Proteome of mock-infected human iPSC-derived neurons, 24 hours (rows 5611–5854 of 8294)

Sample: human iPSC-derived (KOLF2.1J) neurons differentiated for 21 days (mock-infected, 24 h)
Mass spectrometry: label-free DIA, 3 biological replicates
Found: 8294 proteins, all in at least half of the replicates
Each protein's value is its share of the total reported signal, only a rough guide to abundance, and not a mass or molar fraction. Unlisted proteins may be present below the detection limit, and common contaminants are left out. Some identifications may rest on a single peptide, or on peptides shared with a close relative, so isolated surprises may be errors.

gene_name	accession	name	amount (ppm)	seen_in
NSUN4	Q96CB9	5-cytosine rRNA methyltransferase NSUN4	6.8	3/3
RRAS	P10301	Ras-related protein R-Ras	6.8	3/3
MINDY2	Q8NBR6	Ubiquitin carboxyl-terminal hydrolase MINDY-2	6.8	3/3
SLC25A25	Q6KCM7	Mitochondrial adenyl nucleotide antiporter SLC25A25	6.8	3/3
SQSTM1	Q13501	Sequestosome-1	6.8	3/3
NGFR	P08138	Tumor necrosis factor receptor superfamily member 16	6.8	3/3
PKLR	P30613	Pyruvate kinase PKLR	6.8	2/3
ASB3	Q9Y575	Ankyrin repeat and SOCS box protein 3	6.8	3/3
TMOD3	Q9NYL9	Tropomodulin-3	6.7	3/3
PPP1R1C	Q8WVI7	Protein phosphatase 1 regulatory subunit 1C	6.7	3/3
ZBTB10	Q96DT7	Zinc finger and BTB domain-containing protein 10	6.7	3/3
IGSF21	Q96ID5	Immunoglobulin superfamily member 21	6.7	3/3
APH1A	Q96BI3	Gamma-secretase subunit APH-1A	6.7	3/3
LRP11	Q86VZ4	Low-density lipoprotein receptor-related protein 11	6.7	3/3
SPEN	Q96T58	Msx2-interacting protein	6.7	3/3
ZSWIM8	A7E2V4	Zinc finger SWIM domain-containing protein 8	6.7	3/3
LAMA5	O15230	Laminin subunit alpha-5	6.7	3/3
UBE3B	Q7Z3V4	Ubiquitin-protein ligase E3B	6.7	3/3
SLC25A27	O95847	Mitochondrial uncoupling protein 4	6.7	3/3
TMEM230	Q96A57	Transmembrane protein 230	6.7	3/3
DHX8	Q14562	ATP-dependent RNA helicase DHX8	6.7	3/3
CXXC5	Q7LFL8	CXXC-type zinc finger protein 5	6.7	3/3
FGFBP3	Q8TAT2	Fibroblast growth factor-binding protein 3	6.7	3/3
POU2F1	P14859	POU domain, class 2, transcription factor 1	6.7	3/3
RPP38	P78345	Ribonuclease P protein subunit p38	6.7	3/3
AFG2B	Q9BVQ7	ATPase family gene 2 protein homolog B	6.7	3/3
NEURL4	Q96JN8	Neuralized-like protein 4	6.7	3/3
CPEB3	Q8NE35	Cytoplasmic polyadenylation element-binding protein 3	6.7	3/3
TRIM13	O60858	E3 ubiquitin-protein ligase TRIM13	6.7	3/3
DCAF8	Q5TAQ9	DDB1- and CUL4-associated factor 8	6.7	3/3
POLR1E	Q9GZS1	DNA-directed RNA polymerase I subunit RPA49	6.7	3/3
TAB3	Q8N5C8	TGF-beta-activated kinase 1 and MAP3K7-binding protein 3	6.7	3/3
INTS15	Q96N11	Integrator complex subunit 15	6.7	3/3
PARP2	Q9UGN5	Poly [ADP-ribose] polymerase 2	6.7	3/3
FOXK2	Q01167	Forkhead box protein K2	6.7	3/3
HACE1	Q8IYU2	E3 ubiquitin-protein ligase HACE1	6.7	3/3
GLT8D1	Q68CQ7	Glycosyltransferase 8 domain-containing protein 1	6.7	3/3
GTPBP10	A4D1E9	GTP-binding protein 10	6.6	3/3
HMGCLL1	Q8TB92	3-hydroxy-3-methylglutaryl-CoA lyase, cytoplasmic	6.6	3/3
SYT6	Q5T7P8	Synaptotagmin-6	6.6	3/3
WDR19	Q8NEZ3	WD repeat-containing protein 19	6.6	3/3
IFT70A/IFT70B	Q86WT1	Intraflagellar transport protein 70A	6.6	3/3
HMGCR	P04035	3-hydroxy-3-methylglutaryl-coenzyme A reductase	6.6	3/3
DHX40	Q8IX18	Probable ATP-dependent RNA helicase DHX40	6.6	3/3
KLHL3	Q9UH77	Kelch-like protein 3	6.6	3/3
PARD3	Q8TEW0	Partitioning defective 3 homolog	6.6	3/3
HS3ST3A1/HS3ST3B1/HS3ST6	Q9Y663	Heparan sulfate glucosamine 3-O-sulfotransferase 3A1	6.6	3/3
SLC27A1	Q6PCB7	Long-chain fatty acid transport protein 1	6.6	3/3
GTF2E2	P29084	Transcription initiation factor IIE subunit beta	6.6	3/3
VPS9D1	Q9Y2B5	VPS9 domain-containing protein 1	6.6	3/3
SLC16A7	O60669	Monocarboxylate transporter 2	6.6	3/3
SCRN2	Q96FV2	Secernin-2	6.6	3/3
PHKG2	P15735	Phosphorylase b kinase gamma catalytic chain, liver/testis isoform	6.6	3/3
TSEN34	Q9BSV6	tRNA-splicing endonuclease subunit Sen34	6.6	3/3
NDUFA1	O15239	NADH dehydrogenase [ubiquinone] 1 alpha subcomplex subunit 1	6.6	2/3
ULBP3	Q9BZM4	UL16-binding protein 3	6.6	3/3
SNRK	Q9NRH2	SNF-related serine/threonine-protein kinase	6.6	3/3
GNL2	Q13823	Nucleolar GTP-binding protein 2	6.6	3/3
DDX10	Q13206	Probable ATP-dependent RNA helicase DDX10	6.6	3/3
POU4F1	Q01851	POU domain, class 4, transcription factor 1	6.6	3/3
JMY	Q8N9B5	Junction-mediating and -regulatory protein	6.6	3/3
BACH1	O14867	Transcription regulator protein BACH1	6.6	3/3
DHX35	Q9H5Z1	Probable ATP-dependent RNA helicase DHX35	6.6	3/3
CPTP	Q5TA50	Ceramide-1-phosphate transfer protein	6.6	3/3
TTC27	Q6P3X3	Tetratricopeptide repeat protein 27	6.6	3/3
SPR	P35270	Sepiapterin reductase	6.6	3/3
NCBP2AS2	Q69YL0	Protein NCBP2AS2	6.6	3/3
ACVR1	Q04771	Activin receptor type-1	6.5	3/3
GLE1	Q53GS7	mRNA export factor GLE1	6.5	3/3
TBC1D14	Q9P2M4	TBC1 domain family member 14	6.5	3/3
ADCY3	O60266	Adenylate cyclase type 3	6.5	3/3
MYL6B	P14649	Myosin light chain 6B	6.5	3/3
FAM200C	Q8IZ13	Protein FAM200C	6.5	3/3
BUD13	Q9BRD0	BUD13 homolog	6.5	3/3
CRYL1	Q9Y2S2	Lambda-crystallin homolog	6.5	3/3
KIF3C	O14782	Kinesin-like protein KIF3C	6.5	3/3
SLC35F6	Q8N357	Solute carrier family 35 member F6	6.5	3/3
CTH	P32929	Cystathionine gamma-lyase	6.5	3/3
EFNB1	P98172	Ephrin-B1	6.5	3/3
PPP1R16A	Q96I34	Protein phosphatase 1 regulatory subunit 16A	6.5	3/3
CLEC16A	Q2KHT3	Protein CLEC16A	6.5	3/3
SCOC	Q9UIL1	Short coiled-coil protein	6.5	3/3
MAFK/MAFG	O60675	Transcription factor MafK	6.5	3/3
LRCH3	Q96II8	DISP complex protein LRCH3	6.5	3/3
MED17	Q9NVC6	Mediator of RNA polymerase II transcription subunit 17	6.5	3/3
PDCD2	Q16342	Programmed cell death protein 2	6.5	3/3
YTHDC2	Q9H6S0	3'-5' RNA helicase YTHDC2	6.5	3/3
DECR2	Q9NUI1	Peroxisomal 2,4-dienoyl-CoA reductase [(3E)-enoyl-CoA-producing]	6.5	3/3
SLC20A2/SLC20A1	Q08357	Sodium-dependent phosphate transporter 2	6.5	3/3
SFXN2	Q96NB2	Sideroflexin-2	6.5	3/3
TRMT61A	Q96FX7	tRNA (adenine(58)-N(1))-methyltransferase catalytic subunit TRMT61A	6.5	3/3
SLX9	Q9NSI2	Ribosome biogenesis protein SLX9 homolog	6.5	3/3
MYT1	Q01538	Myelin transcription factor 1	6.5	3/3
PLEKHM2	Q8IWE5	Pleckstrin homology domain-containing family M member 2	6.5	3/3
ERCC1	P07992	DNA excision repair protein ERCC-1	6.5	3/3
THG1L	Q9NWX6	Probable tRNA(His) guanylyltransferase	6.5	3/3
ACTMAP	Q5BKX5	Actin maturation protease	6.5	3/3
DHX37	Q8IY37	Probable ATP-dependent RNA helicase DHX37	6.5	3/3
ZNRF1	Q8ND25	E3 ubiquitin-protein ligase ZNRF1	6.5	3/3
TASOR2	Q5VWN6	Protein TASOR 2	6.5	3/3
HSD17B11	Q8NBQ5	Estradiol 17-beta-dehydrogenase 11	6.5	3/3
IGDCC3	Q8IVU1	Immunoglobulin superfamily DCC subclass member 3	6.5	3/3
CXXC1	Q9P0U4	CXXC-type zinc finger protein 1	6.5	3/3
LRRTM4	Q86VH4	Leucine-rich repeat transmembrane neuronal protein 4	6.5	3/3
NELL2	Q99435	Protein kinase C-binding protein NELL2	6.5	3/3
ARSF	P54793	Arylsulfatase F	6.4	3/3
RPP21	Q9H633	Ribonuclease P protein subunit p21	6.4	3/3
TRAK1	Q9UPV9	Trafficking kinesin-binding protein 1	6.4	3/3
PALM3	A6NDB9	Paralemmin-3	6.4	3/3
SPATA20	Q8TB22	Spermatogenesis-associated protein 20	6.4	3/3
RTF2	Q9BY42	Replication termination factor 2	6.4	3/3
CUEDC1	Q9NWM3	CUE domain-containing protein 1	6.4	3/3
NHERF2	Q15599	Na(+)/H(+) exchange regulatory cofactor NHE-RF2	6.4	3/3
ZC4H2	Q9NQZ6	Zinc finger C4H2 domain-containing protein	6.4	3/3
KLHDC8A	Q8IYD2	Kelch domain-containing protein 8A	6.4	3/3
POLR3D	P05423	DNA-directed RNA polymerase III subunit RPC4	6.4	3/3
FAM234A	Q9H0X4	Protein FAM234A	6.4	3/3
TATDN3	Q17R31	Deoxyribonuclease TATDN3	6.4	3/3
GABPA	Q06546	GA-binding protein alpha chain	6.4	3/3
CHST11	Q9NPF2	Carbohydrate sulfotransferase 11	6.4	3/3
PIK3CB	P42338	Phosphatidylinositol 4,5-bisphosphate 3-kinase catalytic subunit beta isoform	6.4	3/3
COMMD10	Q9Y6G5	COMM domain-containing protein 10	6.4	3/3
POLR3B	Q9NW08	DNA-directed RNA polymerase III subunit RPC2	6.4	3/3
SMYD2	Q9NRG4	N-lysine methyltransferase SMYD2	6.4	3/3
PEAK1	Q9H792	Inactive tyrosine-protein kinase PEAK1	6.4	3/3
FAIM	Q9NVQ4	Fas apoptotic inhibitory molecule 1	6.4	3/3
SMIM20	Q8N5G0	Small integral membrane protein 20	6.4	3/3
TBC1D22A	Q8WUA7	TBC1 domain family member 22A	6.4	3/3
SHISA2	Q6UWI4	Protein shisa-2 homolog	6.4	3/3
LCORL	Q8N3X6	Ligand-dependent nuclear receptor corepressor-like protein	6.4	3/3
RTN4RL1	Q86UN2	Reticulon-4 receptor-like 1	6.4	3/3
TEFM	Q96QE5	Transcription elongation factor, mitochondrial	6.4	3/3
ATM	Q13315	Serine-protein kinase ATM	6.4	3/3
PRMT6	Q96LA8	Protein arginine N-methyltransferase 6	6.4	3/3
SNIP1	Q8TAD8	Smad nuclear-interacting protein 1	6.4	3/3
DOHH	Q9BU89	Deoxyhypusine hydroxylase	6.4	3/3
RPUSD2	Q8IZ73	Pseudouridylate synthase RPUSD2	6.4	3/3
KLHL18	O94889	Kelch-like protein 18	6.4	3/3
ACBD5	Q5T8D3	Acyl-CoA-binding domain-containing protein 5	6.4	3/3
SFSWAP	Q12872	Splicing factor, suppressor of white-apricot homolog	6.3	3/3
ZNF609	O15014	Zinc finger protein 609	6.3	3/3
FAM210A	Q96ND0	Protein FAM210A	6.3	3/3
ARHGEF40	Q8TER5	Rho guanine nucleotide exchange factor 40	6.3	3/3
C3orf38	Q5JPI3	Uncharacterized protein C3orf38	6.3	3/3
PLA2G6	O60733	85/88 kDa calcium-independent phospholipase A2	6.3	3/3
GRIA1	P42261	Glutamate receptor 1	6.3	3/3
MOCS1	Q9NZB8	Molybdenum cofactor biosynthesis protein 1	6.3	3/3
SAP130	Q9H0E3	Histone deacetylase complex subunit SAP130	6.3	3/3
RSL24D1	Q9UHA3	Probable ribosome biogenesis protein RLP24	6.3	3/3
RNASEL	Q05823	2-5A-dependent ribonuclease	6.3	3/3
ING1	Q9UK53	Inhibitor of growth protein 1	6.3	3/3
SPG11	Q96JI7	Spatacsin	6.3	3/3
RNF113B/RNF113A	Q8IZP6	RING finger protein 113B	6.3	3/3
ARMC5	Q96C12	Armadillo repeat-containing protein 5	6.3	3/3
RIC1	Q4ADV7	Guanine nucleotide exchange factor subunit RIC1	6.3	3/3
KCNC1	P48547	Voltage-gated potassium channel KCNC1	6.3	3/3
MAGI3	Q5TCQ9	Membrane-associated guanylate kinase, WW and PDZ domain-containing protein 3	6.3	3/3
THAP11	Q96EK4	THAP domain-containing protein 11	6.3	3/3
INPPL1	O15357	Phosphatidylinositol 3,4,5-trisphosphate 5-phosphatase 2	6.3	3/3
TNRC6B	Q9UPQ9	Trinucleotide repeat-containing gene 6B protein	6.3	3/3
TAF6L	Q9Y6J9	TAF6-like RNA polymerase II p300/CBP-associated factor-associated factor 65 kDa subunit 6L	6.3	3/3
MAOB	P27338	Amine oxidase [flavin-containing] B	6.3	3/3
GOLGA8B/GOLGA8A	A8MQT2	Golgin subfamily A member 8B	6.3	3/3
LACTB2	Q53H82	Endoribonuclease LACTB2	6.3	3/3
MRPL32	Q9BYC8	Large ribosomal subunit protein bL32m	6.3	3/3
GRB10	Q13322	Growth factor receptor-bound protein 10	6.2	3/3
MPP7	Q5T2T1	MAGUK p55 subfamily member 7	6.2	3/3
MAP3K4	Q9Y6R4	Mitogen-activated protein kinase kinase kinase 4	6.2	3/3
HUS1	O60921	Checkpoint protein HUS1	6.2	3/3
MAN2A1	Q16706	Alpha-mannosidase 2	6.2	3/3
PEX13	Q92968	Peroxisomal membrane protein PEX13	6.2	3/3
LEPROTL1	O95214	Leptin receptor overlapping transcript-like 1	6.2	3/3
POLD2	P49005	DNA polymerase delta subunit 2	6.2	3/3
NDEL1	Q9GZM8	Nuclear distribution protein nudE-like 1	6.2	3/3
TMEM63C	Q9P1W3	Osmosensitive cation channel TMEM63C	6.2	3/3
HIC2	Q96JB3	Hypermethylated in cancer 2 protein	6.2	3/3
SLC6A6	P31641	Sodium- and chloride-dependent taurine transporter	6.2	3/3
RBPJL/RBPJ	Q9UBG7	Recombining binding protein suppressor of hairless-like protein	6.2	3/3
WIZ	O95785	Protein Wiz	6.2	3/3
GREB1L	Q9C091	GREB1-like protein	6.2	3/3
RBMS3	Q6XE24	RNA-binding motif, single-stranded-interacting protein 3	6.2	3/3
SNX14	Q9Y5W7	Sorting nexin-14	6.2	3/3
FPGT	O14772	Fucose-1-phosphate guanylyltransferase	6.1	3/3
GTPBP6	O43824	Putative GTP-binding protein 6	6.1	3/3
NR2C2	P49116	Nuclear receptor subfamily 2 group C member 2	6.1	3/3
MTNAP1	Q9BSJ5	Mitochondrial nucleoid-associated protein 1	6.1	3/3
ZDHHC14	Q8IZN3	Palmitoyltransferase ZDHHC14	6.1	3/3
SLC22A15	Q8IZD6	Solute carrier family 22 member 15	6.1	3/3
PCDH9	Q9HC56	Protocadherin-9	6.1	3/3
BORCS5	Q969J3	BLOC-1-related complex subunit 5	6.1	3/3
SLC27A3	Q5K4L6	Long-chain fatty acid transport protein 3	6.1	3/3
UNC5D	Q6UXZ4	Netrin receptor UNC5D	6.1	3/3
PNMA8C	A0A1B0GUJ8	Paraneoplastic antigen-like protein 8C	6.1	3/3
MAN1A2	O60476	Mannosyl-oligosaccharide 1,2-alpha-mannosidase IB	6.1	3/3
FAM76B	Q5HYJ3	Protein FAM76B	6.1	3/3
PIGO	Q8TEQ8	GPI ethanolamine phosphate transferase 3, catalytic subunit	6.1	3/3
NADK	O95544	NAD kinase	6.1	3/3
BBS7	Q8IWZ6	BBSome complex member BBS7	6.1	3/3
LEO1	Q8WVC0	RNA polymerase-associated protein LEO1	6.1	3/3
AK6	Q9Y3D8	Adenylate kinase isoenzyme 6	6.1	3/3
POMT1	Q9Y6A1	Protein O-mannosyl-transferase 1	6.1	3/3
WBP4	O75554	WW domain-binding protein 4	6.1	3/3
RPS6KA2	Q15349	Ribosomal protein S6 kinase alpha-2	6.1	3/3
RXRB	P28702	Retinoic acid receptor RXR-beta	6.1	3/3
RBM20	Q5T481	RNA-binding protein 20	6.1	3/3
KDM2B	Q8NHM5	Lysine-specific demethylase 2B	6.1	3/3
MOB3B	Q86TA1	MOB kinase activator 3B	6.1	3/3
BRF1	Q92994	Transcription factor IIIB 90 kDa subunit	6.1	3/3
LUZP1	Q86V48	Leucine zipper protein 1	6.1	3/3
ZNF687	Q8N1G0	Zinc finger protein 687	6	3/3
NANP	Q8TBE9	N-acylneuraminate-9-phosphatase	6	3/3
GEMIN6	Q8WXD5	Gem-associated protein 6	6	3/3
DPP8	Q6V1X1	Dipeptidyl peptidase 8	6	3/3
CUX1	Q13948	Protein CASP	6	3/3
TNFRSF10B	O14763	Tumor necrosis factor receptor superfamily member 10B	6	3/3
RWDD1	Q9H446	RWD domain-containing protein 1	6	3/3
RPP25	Q9BUL9	Ribonuclease P protein subunit p25	6	3/3
PPP1R12C	Q9BZL4	Protein phosphatase 1 regulatory subunit 12C	6	3/3
NFKBIE	O00221	NF-kappa-B inhibitor epsilon	6	3/3
PTPRE	P23469	Receptor-type tyrosine-protein phosphatase epsilon	6	3/3
TM9SF1	O15321	Transmembrane 9 superfamily member 1	6	3/3
LZTR1	Q8N653	Leucine-zipper-like transcriptional regulator 1	6	3/3
R3HCC1L	Q7Z5L2	Coiled-coil domain-containing protein R3HCC1L	6	3/3
NCKAP5L	Q9HCH0	Nck-associated protein 5-like	6	3/3
FHL3	Q13643	Four and a half LIM domains protein 3	6	3/3
CDR2L	Q86X02	Cerebellar degeneration-related protein 2-like	6	3/3
MRGBP	Q9NV56	MRG/MORF4L-binding protein	6	3/3
RBFOX1	Q9NWB1	RNA binding protein fox-1 homolog 1	6	3/3
ANO6	Q4KMQ2	Anoctamin-6	6	3/3
METTL21A	Q8WXB1	Protein N-lysine methyltransferase METTL21A	6	3/3
ASIC4	Q96FT7	Acid-sensing ion channel 4	6	3/3
HACD2	Q6Y1H2	Very-long-chain (3R)-3-hydroxyacyl-CoA dehydratase 2	6	3/3
CUL9	Q8IWT3	Cullin-9	6	3/3
CDC37L1	Q7L3B6	Hsp90 co-chaperone Cdc37-like 1	6	3/3
SNX19	Q92543	Sorting nexin-19	6	3/3
SH3RF1	Q7Z6J0	E3 ubiquitin-protein ligase SH3RF1	6	3/3
FAM167A	Q96KS9	Protein FAM167A	6	3/3
DIPK1B	Q5VUD6	Divergent protein kinase domain 1B	5.9	3/3
VPS37A	Q8NEZ2	Vacuolar protein sorting-associated protein 37A	5.9	3/3
ZFP30	Q9Y2G7	Zinc finger protein 30 homolog	5.9	3/3
ZCCHC8	Q6NZY4	Zinc finger CCHC domain-containing protein 8	5.9	3/3
PDK2	Q15119	[Pyruvate dehydrogenase (acetyl-transferring)] kinase isozyme 2, mitochondrial	5.9	3/3
NTAQ1	Q96HA8	Protein N-terminal glutamine amidohydrolase	5.9	3/3
MAP2K3	P46734	Dual specificity mitogen-activated protein kinase kinase 3	5.9	3/3